TG 18:2_36:2

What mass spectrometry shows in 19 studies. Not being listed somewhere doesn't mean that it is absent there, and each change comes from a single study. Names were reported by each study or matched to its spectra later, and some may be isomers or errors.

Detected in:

blood plasma (Homo sapiens)  4 studies
liver (Mus musculus)  2 studies
blood plasma (Mus musculus)  2 studies
blood serum (Bos taurus)  1 study
blood serum (Homo sapiens)  1 study
adipose stem cells (Homo sapiens)  1 study
umbilical cord blood plasma (Homo sapiens)  1 study
MCF-7 cells (Homo sapiens)  1 study
T-47D cells (Homo sapiens)  1 study
feces (Homo sapiens)  1 study
A549 cells (Homo sapiens)  1 study
T3M4 cells (Homo sapiens)  1 study
bone marrow-derived macrophages (Mus musculus)  1 study
liver tumor (Mus musculus)  1 study
liver (Rattus norvegicus)  1 study

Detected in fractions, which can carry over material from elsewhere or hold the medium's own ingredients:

SH-SY5Y cells, endolysosomes (Homo sapiens)  1 study

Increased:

plasma of mice bearing A375 human melanoma xenografts | long-chain triglyceride ketogenic diet vs control diet | 2x (n=11)
plasma of mice bearing A375 human melanoma xenografts | LCT-MCT ketogenic diet vs control diet | 1.9x (n=10)
plasma of mice bearing WM3000 human melanoma xenografts | long-chain triglyceride ketogenic diet vs control diet | 2x (n=12)
plasma of mice bearing WM3000 human melanoma xenografts | LCT-MCT ketogenic diet vs control diet | 2.1x (n=12)
plasma of mice bearing WM47 human melanoma xenografts | long-chain triglyceride ketogenic diet vs control diet | 1.8x (n=7)
blood plasma of adult male FVB/NJ mice | streptozotocin-induced diabetes (16 weeks) vs non-diabetic vehicle | 3.3x (n=6)
bone marrow-derived macrophages from male C57BL/6J mice | acetylated LDL preload vs untreated | 120x (n=4)
bone marrow-derived macrophages from male C57BL/6J mice | TLR3 ligand (48 h) vs untreated | 20x (n=4)
bone marrow-derived macrophages from male C57BL/6J mice | TLR4 ligand (48 h) vs untreated | 41x (n=4)
bone marrow-derived macrophages from male C57BL/6J mice | TLR7 ligand (48 h) vs untreated | 2.3x (n=4); this study has 5 more such comparisons
bone marrow-derived macrophages differentiated in culture from C57BL/6J mice | TLR3 ligand (24 h) vs untreated | 3.2x (n=4)
bone marrow-derived macrophages differentiated in culture from C57BL/6J mice | TLR4 ligand (24 h) vs untreated | 2.1x (n=4)
bone marrow-derived macrophages differentiated in culture from C57BL/6J mice | TLR3 ligand (48 h) vs untreated | 14x (n=4)
bone marrow-derived macrophages differentiated in culture from C57BL/6J mice | TLR4 ligand (48 h) vs untreated | 6.1x (n=4)
bone marrow-derived macrophages differentiated in culture from C57BL/6J mice | TLR7 ligand (48 h) vs untreated | 2.2x (n=4)
bone marrow-derived macrophages from C57BL/6J mice | TLR2 ligand (48 h) vs untreated, TRIF knockout | 1.5x (n=4)
bone marrow-derived macrophages from C57BL/6J mice | TLR4 ligand (48 h) vs untreated, TRIF knockout | 3.4x (n=3)
bone marrow-derived macrophages from C57BL/6J mice | TLR2 ligand (48 h) vs untreated | 1.7x (n=4)
bone marrow-derived macrophages from C57BL/6J mice | TLR3 ligand (48 h) vs untreated | 21x (n=4)
bone marrow-derived macrophages from C57BL/6J mice | TLR4 ligand (48 h) vs untreated | 7.3x (n=4)
bone marrow-derived macrophages from C57BL/6J mice | TLR7 ligand (48 h) vs untreated | 4.9x (n=4)
bone marrow-derived macrophages from C57BL/6J mice | TLR9 ligand (48 h) vs untreated | 2.4x (n=4)
bone marrow-derived macrophages from C57BL/6J mice, wild-type | interferon-gamma vs untreated | 2.2x (n=4)
bone marrow-derived macrophages from C57BL/6J mice, wild-type | TLR3 ligand vs untreated | 6.4x (n=4)
bone marrow-derived macrophages from C57BL/6J mice, wild-type | TLR4 ligand vs untreated | 2.1x (n=4)
bone marrow-derived macrophages from C57BL/6J mice, wild-type | TLR4 ligand plus interferon-gamma vs untreated | 9.5x (n=4); this study has 3 more such comparisons
liver of adult male C57BL/6N mice | high fat diet vs control diet, both PBS injected | 4.6x (n=4)
human MCF-7 breast cancer cells | giredestrant (7 days) vs DMSO | 2x (n=4)
human MCF-7 breast cancer cells | giredestrant (1 nM, 7 days) vs DMSO | 1.6x (n=4)
human MCF-7 breast cancer cells | palbociclib (200 nM, 7 days) vs DMSO | 1.7x (n=4)
human MCF-7 breast cancer cells | giredestrant plus palbociclib (7 days) vs DMSO | 4.2x (n=4)

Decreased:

human T-47D breast cancer cells | giredestrant plus palbociclib (7 days) vs DMSO | 1.5x (n=4)